# gltX Glutamate--tRNA ligase, Proteus mirabilis

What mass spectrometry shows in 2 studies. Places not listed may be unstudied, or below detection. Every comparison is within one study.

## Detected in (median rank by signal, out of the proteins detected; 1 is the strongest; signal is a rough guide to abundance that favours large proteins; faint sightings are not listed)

• cultured cells [rank 160 of 1700 (1 study)]
• biofilm (Proteus mirabilis with Escherichia coli with Enterococcus faecalis) [rank 610 of 5700 (1 study)]
• biofilm (Proteus mirabilis with Escherichia coli) [rank 600 of 5300 (1 study)]
• biofilm (Proteus mirabilis with Enterococcus faecalis) [rank 620 of 5000 (1 study)]